Ndor1 – NADPH-dependent diflavin oxidoreductase 1, Mus musculus

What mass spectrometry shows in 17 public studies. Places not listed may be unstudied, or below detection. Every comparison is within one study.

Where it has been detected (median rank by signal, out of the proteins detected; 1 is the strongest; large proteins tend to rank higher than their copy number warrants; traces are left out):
• activated B cells [#3100 of 7800 (2 studies, 1600 to 4600)]
• Ba/F3 cells [#2700 of 4900 (1 study)]
• spermatocytes [#3800 of 7000 (1 study)]
• spermatogonia [#4100 of 7300 (1 study)]
• round spermatids [#4200 of 7000 (1 study)]
• embryonic stem cells [#4300 of 7200 (2 studies, 3600 to 5000)]
• testis [#5300 of 9600 (2 studies, 4700 to 5900)]
• IMG microglial cells [#5000 of 8100 (1 study)]
• BV-2 cells [#5200 of 8100 (1 study)]
• CD8+ T cells [#5100 of 7700 (1 study)]
• liver [#5300 of 7900 (2 studies, 3300 to 7300)]
• subcutaneous adipose tissue [#6000 of 8700 (1 study)]

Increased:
• LPS + IL-4 stimulation vs naive [primary B cells from mouse lymph nodes, activated in culture]: 3.8× (n=3)
• activated vs naive [primary B cells from mouse lymph nodes]: 2.6× (n=3)
• CD3/CD28 stimulation for 48 h vs not stimulated, Foxk1 knockout [CD8+ T cells from wild-type mice]: 2.2× (n=4)
• medium from Atg7 knockout adipocytes vs medium from wild type adipocytes, both on high-fat diet [medium conditioned for 24 h by gonadal white adipose tissue adipocytes from high-fat-diet-fed mice]: 1.8× (n=4)
• hepatocyte-specific Atg7 knockout vs control [cytoplasmic fraction of livers from 3-month-old C57BL/6 mice]: 12×

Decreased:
• anti-CD40 (40 h) vs naive [B cells purified from lymph nodes of adult C57BL/6 mice]: 2.1× (n=3)